ESRP2 Epithelial splicing regulatory protein 2, Homo sapiens [Q9H6T0]

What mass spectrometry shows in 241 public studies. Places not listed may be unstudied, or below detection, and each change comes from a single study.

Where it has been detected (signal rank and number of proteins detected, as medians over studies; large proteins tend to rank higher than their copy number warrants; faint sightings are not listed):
• placenta [rank 570 of 2500 (1 study)]
• blastocyst [rank 1300 of 5800 (1 study)]
• small airway [rank 950 of 2600 (1 study)]
• germinal vesicle oocytes [rank 1400 of 6000 (1 study)]
• T-REx-293 cells [rank 1600 of 7100 (2 studies, 1300 to 1900)]
• BT-474 cells [rank 1500 of 6100 (3 studies, 1400 to 3500)]
• BT-20 cells [rank 1800 of 8100 (1 study)]
• parietal cortex [rank 1300 of 3700 (1 study)]
• occipital cortex [rank 1400 of 3800 (1 study)]
• VL-17A cells [rank 1800 of 6100 (1 study)]
• honeycomb cyst airway [rank 1400 of 3500 (1 study)]
• adrenal gland [rank 1500 of 3600 (1 study)]
• MCF7 and T47D cells [rank 2100 of 7400 (1 study)]
• endometrium [rank 1600 of 4000 (1 study)]
• T47D cells [rank 1800 of 5300 (4 studies, 1500 to 2300)]
• mammary epithelial and breast cancer cell lines [rank 1700 of 4300 (1 study)]
• DLD-1 cells [rank 2100 of 6600 (5 studies, 1300 to 3700)]
• MCF-7 cells [rank 2000 of 6400 (20 studies, middle half 1800 to 2700)]
• SiHa cells (Homo sapiens with Human papillomavirus type 16) [rank 1600 of 3900 (1 study)]
• temporal lobe [rank 1600 of 3800 (1 study)]
• HT-29 cells [rank 2300 of 7500 (5 studies, 1700 to 3400)]
• pancreatic islets [rank 1900 of 4700 (1 study)]
• lymphoma cell lines [rank 2700 of 9100 (1 study)]
• OECM-1 cells [rank 2300 of 6700 (1 study)]
• RMG-1 cells [rank 1400 of 2500 (1 study)]
• epidermis of skin equivalent [rank 1700 of 3700 (1 study)]
• appendix [rank 1300 of 2000 (1 study)]
• liver spheroids [rank 2300 of 5900 (1 study)]
• ovary [rank 1400 of 2300 (1 study)]
• primary hepatocytes [rank 2200 of 5400 (2 studies, 1700 to 2700)]
• urothelial cells (Homo sapiens with BK polyomavirus) [rank 2600 of 7500 (1 study)]
• LS1034 cells [rank 2700 of 7900 (1 study)]
• esophagus [rank 2400 of 5900 (2 studies, 2100 to 2600)]
• urothelial cells [rank 2700 of 7500 (1 study)]
• trophectoderm-like cells [rank 2900 of 8600 (1 study)]
• pancreas [rank 2500 of 6300 (2 studies, 2300 to 2600)]
• epithelium overlying fibroblastic foci [rank 1600 of 2500 (1 study)]
• LNCaP cells [rank 2500 of 6300 (4 studies, 1900 to 3800)]
• intestinal epithelial cell monolayers [rank 2300 of 5500 (1 study)]
• HaCaT cells (Homo sapiens with Human alphaherpesvirus 1) [rank 2400 of 5800 (1 study)]
• H441 cells [rank 2800 of 7700 (2 studies, 2800 to 2900)]
• intestine [rank 1700 of 2600 (1 study)]
• VCaP cells [rank 2800 of 7100 (1 study)]
• colon organoids [rank 2800 of 7500 (1 study)]
• SK-BR-3 cells [rank 1900 of 3200 (1 study)]
• KM12SM cells [rank 2700 of 6700 (1 study)]
• breast tumor [rank 2300 of 4700 (4 studies, 2100 to 3300)]
• Flp-In T-REx 293 cells [rank 3100 of 8300 (1 study)]
• A431 cells [rank 3100 of 8000 (2 studies, 2300 to 3800)]
• esophageal epithelium [rank 1700 of 2500 (1 study)]
• hepatocytes [rank 2200 of 4300 (6 studies, 1600 to 2900)]
• KM12 cells [rank 2800 of 6700 (1 study)]
• medulla oblongata [rank 1900 of 2900 (1 study)]
• HaCaT cells [rank 2900 of 7100 (4 studies, 2500 to 3200)]
• colon [rank 2300 of 4400 (3 studies, 1300 to 4600)]
• HCT-15 cells [rank 2500 of 5400 (1 study)]
• Caco-2 cells [rank 2900 of 6800 (3 studies, 2600 to 3100)]
• SW1463 cells [rank 3200 of 8600 (1 study)]
• head and neck squamous cell carcinoma tumor [rank 3400 of 9200 (1 study)]
• liver [rank 2600 of 5100 (7 studies, 1700 to 3400)]
• KM12C cells [rank 3000 of 6800 (1 study)]
• 2-cell embryo [rank 2800 of 6100 (1 study)]
• SW620 cells [rank 2900 of 6700 (4 studies, 1600 to 4600)]
• tumor [rank 2900 of 6200 (1 study)]
• Calu-3 cells [rank 3100 of 7400 (2 studies, 2900 to 3400)]
• transplanted colon organoids [rank 2500 of 4700 (1 study)]
• SW480 cells [rank 3100 of 6900 (7 studies, 2300 to 5500)]
• Caco-2 cells (Homo sapiens with Severe acute respiratory syndrome coronavirus 2) [rank 3200 of 7400 (1 study)]
• skin [rank 2600 of 4800 (3 studies, 2300 to 3300)]
• HEK293 Flp-In cells [rank 3400 of 8400 (1 study)]
• LS180 cells [rank 3900 of 11000 (1 study)]
• MFM223 and MDA-MB-231 cells [rank 3100 of 6900 (1 study)]
• KYSE-270 cells [rank 3400 of 8300 (1 study)]
• pluripotent stem cells [rank 2800 of 5600 (1 study)]
• EGI-1 cells [rank 2900 of 5800 (1 study)]
• bronchial epithelial cells (Homo sapiens with Severe acute respiratory syndrome-related coronavirus) [rank 2800 of 5400 (1 study)]
• colon mucosa [rank 2200 of 3300 (1 study)]
• LNCaP AI cells [rank 3100 of 6700 (1 study)]
• colon goblet cells [rank 3100 of 6800 (1 study)]
• lung [rank 3200 of 6700 (4 studies, 1200 to 4700)]
• RKO cells [rank 3300 of 7100 (2 studies, 2000 to 4600)]
• colorectal adenoma [rank 2800 of 5200 (2 studies, 2700 to 2900)]
• DU145 cells [rank 3100 of 6200 (2 studies, 2300 to 3900)]
• Calu-3 cells (Homo sapiens with Severe acute respiratory syndrome coronavirus 2) [rank 3400 of 7400 (3 studies, 3200 to 3800)]
• OE33 cells [rank 2900 of 5500 (1 study)]
• prostate cancer organoids [rank 3400 of 7100 (1 study)]
• colorectal cancer organoids [rank 3200 of 6200 (1 study)]
• Panc 10.05 cells [rank 3000 of 5500 (1 study)]
• 22Rv1 cells [rank 3200 of 6000 (5 studies, 1500 to 4100)]
• embryonic stem cells [rank 3900 of 9000 (3 studies, 3400 to 5200)]
• MCF10A cells [rank 3500 of 7300 (4 studies, 2600 to 3800)]
• AGS cells [rank 3300 of 6400 (2 studies, 3100 to 3500)]
• kidney tubules [rank 2900 of 5000 (1 study)]
• bronchial epithelial cells (Homo sapiens with Severe acute respiratory syndrome coronavirus 2) [rank 3000 of 5400 (1 study)]
• HCT116 cells [rank 3500 of 7000 (14 studies, middle half 3100 to 4000)]
• colorectal tumor [rank 4200 of 10000 (1 study)]
• SNU-C5 cells (Homo sapiens with Escherichia coli) [rank 4100 of 9100 (1 study)]
• SNU-C5 cells [rank 3800 of 8000 (1 study)]
• HepG2 cells [rank 3800 of 7700 (13 studies, middle half 3400 to 4200)]
• keratinocytes [rank 3000 of 4900 (1 study)]
• induced hepatocytes [rank 3400 of 5900 (1 study)]
• prostate cancer cells [rank 4100 of 8400 (2 studies, 3800 to 4400)]
• NCI-H292 cells [rank 3500 of 6000 (1 study)]
• luminal progenitor cells [rank 3500 of 5800 (1 study)]
• HEK293 cells [rank 3800 of 7200 (9 studies, middle half 2600 to 4300)]
• SU.86.86 cells [rank 4000 of 7900 (1 study)]
• NCI-H1568 cells [rank 3900 of 7200 (1 study)]
• exocrine pancreas [rank 3500 of 5800 (2 studies, 3300 to 3700)]
• foreskin fibroblasts [rank 4300 of 8800 (1 study)]
• PC-3 cells [rank 3800 of 6600 (4 studies, 2600 to 4800)]
• EBC-1 cells [rank 3900 of 7100 (1 study)]
• Ishikawa cells [rank 3900 of 6800 (1 study)]
• colon cancer cells [rank 3700 of 6100 (1 study)]
• MDA-MB-231 cells [rank 4000 of 7000 (3 studies, 3600 to 6200)]
• organotypic epidermis [rank 3900 of 6700 (1 study)]
• cervical squamous cell carcinoma cells [rank 3900 of 6300 (1 study)]
• induced pluripotent stem cells [rank 4300 of 7800 (11 studies, middle half 2400 to 4700)]
• bronchial epithelial cells [rank 3600 of 5500 (1 study)]
• enteroids [rank 3900 of 6300 (1 study)]
• breast [rank 3800 of 5900 (1 study)]
• jejunal enteroids [rank 4100 of 6700 (1 study)]
• BT-549 cells [rank 4200 of 7000 (1 study)]
• MDA-MB-468 cells [rank 5200 of 11000 (1 study)]
• AsPC-1 cells [rank 4100 of 6700 (1 study)]
• Huh7 cells [rank 4400 of 7600 (7 studies, 3200 to 5500)]
• PSN1 cells [rank 4800 of 8900 (1 study)]
• GP2d cells [rank 4000 of 6200 (1 study)]
• jejunal enterocytes [rank 4000 of 6200 (1 study)]
• KM12L4a cells [rank 3800 of 5600 (1 study)]
• patient-derived tumoroids [rank 4200 of 6600 (1 study)]
• gastric cancer cell lines [rank 4500 of 7500 (1 study)]
• liver metastasis [rank 4300 of 7000 (1 study)]
• kidney tubulointerstitium [rank 4300 of 6800 (1 study)]
• renal proximal tubular epithelial cells [rank 4500 of 7500 (1 study)]
• HEK293T cells [rank 4200 of 6400 (5 studies, 2000 to 6600)]
• hESC-derived organoids [rank 4400 of 7200 (1 study)]
• Flp-In 293 cells [rank 4700 of 7700 (1 study)]
• renal proximal tubular epithelial cells (Homo sapiens with BK polyomavirus) [rank 4700 of 7500 (1 study)]
• MIA PaCa-2 cells [rank 5000 of 8600 (1 study)]
• embryoid bodies [rank 4600 of 7200 (1 study)]
• Huh7 cells (Homo sapiens with Severe acute respiratory syndrome coronavirus 2) [rank 4800 of 7600 (1 study)]
• PANC-1 cells [rank 5100 of 8200 (2 studies, 4800 to 5300)]
• NCI-H660 cells [rank 5400 of 9500 (1 study)]
• placenta barrier model [rank 4700 of 7000 (1 study)]
• skin organoid epidermis [rank 4700 of 7100 (1 study)]
• N/TERT-1 keratinocytes [rank 4700 of 6900 (1 study)]
• iPSC-derived cardiomyocytes [rank 6000 of 11000 (1 study)]
• mammary xenograft tumor (Homo sapiens with Mus musculus) [rank 5300 of 8300 (1 study)]
• 293T cells [rank 5000 of 7600 (1 study)]
• TT cells [rank 5300 of 8100 (1 study)]
• 293T cells (Homo sapiens with Severe acute respiratory syndrome coronavirus 2) [rank 5100 of 7600 (1 study)]
• Merkel cell carcinoma xenograft tumor (Homo sapiens with Mus musculus) [rank 6100 of 11000 (1 study)]
• OCI-Ly1 cells [rank 5400 of 7900 (1 study)]
• NCI-H1975 cells [rank 5500 of 7900 (1 study)]
• ovarian tumor [rank 6000 of 8900 (1 study)]
• 1321N1 cells [rank 7000 of 11000 (1 study)]

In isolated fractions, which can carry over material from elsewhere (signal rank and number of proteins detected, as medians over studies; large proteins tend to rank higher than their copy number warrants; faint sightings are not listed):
• HEK293T cells, microsomes [rank 1800 of 6400 (1 study)]

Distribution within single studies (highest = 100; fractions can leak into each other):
• prostate cancer cell lines 100, breast cancer cell lines 63, esophagus cancer cell lines 59, biliary tract cancer cell lines 57, down to soft tissue cancer cell lines 10
• T47D cells 100, MCF7 cells 96, HCC1419 cells 85, BT-20 cells 76, down to MDA-MB-157 cells 39
• MDA-MB-453 cells 100, SUM185PE cells 69, HCC1937 cells 53, HCC2157 cells 50, down to BT-549 cells 17
• hepatocytes 100
• induced pluripotent stem cells 100, embryoid bodies 22, foreskin fibroblasts 12
• embryonic stem cells 100, embryoid bodies 45, foreskin fibroblasts 26
• embryoid bodies 100, embryonic stem cells 78, foreskin fibroblasts 31
• KYSE-270 cells 100, SU.86.86 cells 67, TT cells 32
• MCF7 cells 100, A431 cells 79, NCI-H1975 cells 27, NCI-H2030 cells 19
• Panc 10.05 cells 100, AsPC-1 cells 55, HPAC cells 27, PANC-1 cells 13, down to MIA PaCa-2 cells 3

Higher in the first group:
• triple-negative breast tumor vs matched adjacent non-tumor tissue, in surgically resected breast tissue from patients with triple-negative breast cancer: 2.9x (n=9)
• SARS-CoV infection vs mock, both vehicle-treated, in primary normal human bronchial epithelial cells (NHBE) grown in culture: 2.1x (n=6)
• SARS-CoV-2 infection vs mock, both vehicle-treated, in primary normal human bronchial epithelial cells (NHBE) grown in culture: 1.6x (n=6)
• hypoxia (1% O2, 1 week) vs normoxia (21% O2), in human HEK293 wild-type cells: 1.6x (n=3)
• iPSC 201B7 vs parental dermal fibroblasts, in human induced pluripotent stem cells 201B7 vs human dermal fibroblasts HDF1388 in culture: quantified only in iPSC (n=3)
• day 17 of differentiation vs day 0, in human induced pluripotent stem cells differentiated into keratinocytes in culture: 2x (n=5)
• day 9 of differentiation vs day 0 iPSCs, in human Ff-I01 iPSCs differentiated into hepatocyte-like cells in 2D culture: 1.5x (n=3)
• day 11 of differentiation vs day 0 iPSCs, in human Ff-I01 iPSCs differentiated into hepatocyte-like cells in 2D culture: 2x (n=3)
• day 13 of differentiation vs day 0 iPSCs, in human Ff-I01 iPSCs differentiated into hepatocyte-like cells in 2D culture: 1.7x (n=3)
• day 17 of differentiation vs day 0 iPSCs, in human Ff-I01 iPSCs differentiated into hepatocyte-like cells in 2D culture: 2.3x (n=2)
• day 21 of differentiation vs day 0 iPSCs, in human Ff-I01 iPSCs differentiated into hepatocyte-like cells in 2D culture: 2.5x (n=3)
• day 59 duct-like organoids vs day 13 pancreatic progenitors, in pancreatic cells differentiated in vitro from human embryonic stem cell line HUES8: 1.6x (n=3)
• 500 nM decitabine vs untreated, in human SKOV3-IP1 ovarian cancer cells: quantified only in decitabine (n=3)
• SW620 vs SW480 cells, in human SW620 colorectal adenocarcinoma cells vs human SW480 colorectal adenocarcinoma cells: 1.4x (n=3)

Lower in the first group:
• PeS-9 (4 µM, 48 h) vs DMSO vehicle, in human 22Rv1 prostate cancer cells: 1.8x (n=3)
• 22Rv1 prostate cancer cells vs benign RWPE-1 cells, both in MEM, in human 22Rv1 prostate cancer cells vs human RWPE-1 benign prostate epithelial cells: 1.5x (n=3)
• 2-cell embryo vs germinal vesicle oocyte, in human oocytes and preimplantation embryos from clinically discarded material: 4.7x (n=2)
• FBL knockdown vs scrambled control, 96 h, in cultured human cells: 1.5x (n=3)
• embryoid bodies vs iPSCs, in embryoid bodies differentiated from human hi12 iPSCs vs human hi12 induced pluripotent stem cells: 4.5x (n=3)
• embryoid body differentiation vs undifferentiated stem cells, in embryoid bodies differentiated from human H9 embryonic stem cells vs human H9 embryonic stem cells: 2.2x (n=3)
• gefitinib-resistant HCC827/GR vs parental HCC827, in human HCC827 lung adenocarcinoma cells: 2.1x (n=3)
• 25 µM mitragynine (24 h) vs DMSO vehicle, in human HT-29 colorectal adenocarcinoma cells: quantified only in vehicle control (n=5)
• MERS-CoV infection (24 h) vs mock, in human Huh7 hepatoma cells: 1.8x (n=3)
• Ngn2-induced neurons (18 days) vs hiPSCs, in human hiPSC-derived Ngn2-induced neurons vs human hiPSCs: 5.8x (n=2)
• day 7 of neuronal induction vs undifferentiated iPSCs, in human iPSC-derived cells carrying doxycycline-inducible NGN2, cultured feeder-free: quantified only in iPSC (n=3)
• day 14 of neuronal induction vs undifferentiated iPSCs, in human iPSC-derived cells carrying doxycycline-inducible NGN2, cultured feeder-free: quantified only in iPSC (n=3)
• iPSC-derived endothelial cells (day 21) vs undifferentiated iPSCs, in human iPSC-derived endothelial cells vs human induced pluripotent stem cells: quantified only in iPSC (n=3)
• day 3 of neuronal differentiation vs undifferentiated iPSCs, in human KOLF2.1J iPSCs differentiated into neurons in culture: 28x (n=5)
• day 7 of neuronal differentiation vs undifferentiated iPSCs, in human KOLF2.1J iPSCs differentiated into neurons in culture: 14x (n=5)
• day 10 of neuronal differentiation vs undifferentiated iPSCs, in human KOLF2.1J iPSCs differentiated into neurons in culture: 5.2x (n=5)
• day 28 of neuronal differentiation vs undifferentiated iPSCs, in human KOLF2.1J iPSCs differentiated into neurons in culture: 6.5x (n=5)
• hepatocellular carcinoma tumor vs adjacent non-tumor tissue, in liver tissue from patients with hepatocellular carcinoma: 2.2x (n=124)
• compound T (48 h) vs DMSO, in human LNCaP cells: 1.6x (n=3)
• TGF-β1 (10 days) vs untreated, in human MCF10A cells: 1.5x (n=2)
• FGF2 (24 h) vs control, in human MCF-7 breast cancer cells: 2x (n=3)
• FGF4 (24 h) vs control, in human MCF-7 breast cancer cells: 1.7x (n=3)
• RMC-7977 (168 h) vs DMSO, in human PANC-1 pancreatic cancer cells: 1.7x (n=3)
• 5 uM brequinar (7 days) vs DMSO, in human PaTu-8902 pancreatic cancer cells: 1.4x (n=3)
• PC3 prostate cancer cells vs benign RWPE-1 cells, both in MEM, in human PC3 prostate cancer cells vs human RWPE-1 benign prostate epithelial cells: 2x (n=3)
• JNJ-64619178 plus indisulam (96 h) vs DMSO, in human PSN1 pancreatic cancer cells: 1.6x (n=8)
• Sertoli cell only syndrome vs obstructive azoospermia with normal spermatogenesis, in formalin-fixed paraffin-embedded testis biopsies from men with azoospermia: 1.5x (n=9)

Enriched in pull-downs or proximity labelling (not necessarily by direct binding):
• anti-FLAG (FLAG-TCF7L1) pull-down vs IgG control, in chromatin immunoprecipitates from doxycycline-induced human H9-TCF7L1 embryonic stem cells: quantified only in FLAG-TCF7L1 (n=3)
• wild-type GCase pull-down vs empty vector control, in anti-FLAG pull-downs from human Flp-In T-REx HEK293 cells inducibly expressing V5-FLAG-tagged GCase or empty vector: quantified only in WT GCase (n=2)
• E326K GCase pull-down vs empty vector control, in anti-FLAG pull-downs from human Flp-In T-REx HEK293 cells inducibly expressing V5-FLAG-tagged GCase or empty vector: quantified only in E326K GCase (n=2)
• L444P GCase pull-down vs empty vector control, in anti-FLAG pull-downs from human Flp-In T-REx HEK293 cells inducibly expressing V5-FLAG-tagged GCase or empty vector: quantified only in L444P GCase (n=2)
• ERα pull-down vs IgG, both dTRIM24-treated, in RIME pull-downs from human MCF-7 cells: quantified only in ER dTRIM24 (n=4)
• anti-ER pull-down vs rabbit IgG, both Nutlin-treated, in RIME pull-downs from human MCF7 cells: 4.3x (n=4)
• anti-BOLL pull-down vs IgG control pull-down, in immunoprecipitates from oocyte-like cells differentiated from human H9 embryonic stem cells with BMP4 and BOLL overexpression: quantified only in anti-BOLL (n=2)

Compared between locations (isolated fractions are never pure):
• fibroblasts vs iPSCs, in Homo sapiens: 8.5x lower (n=3)
• foreskin fibroblasts vs H9 embryonic stem cells, in Homo sapiens: 3.9x lower (n=3)
• foreskin fibroblasts vs HS980 embryonic stem cells, in Homo sapiens: 2.5x lower (n=3)
• HCT116 vs HCT15 cells, both with BSA vehicle, in Homo sapiens: 1.9x lower (n=6)
• nuclear fraction vs cytoplasmic fraction, in Homo sapiens HEK293F cells: 8.3x higher (n=4)
• HepG2 cells vs PH5CH hepatocytes, in Homo sapiens: 2.6x higher (n=3)
• liver sinusoidal endothelial cells vs hepatocytes, in Homo sapiens: quantified only in Hepatocytes (n=3)
• islets vs exocrine tissue, non-pregnant, in Homo sapiens: 2.1x lower (n=6)

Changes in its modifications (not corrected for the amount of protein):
• S573 phosphorylation (Q9H6T0): 10% serum (10 min) vs untreated, in human DLD-1 cells: 1.9x lower (n=4)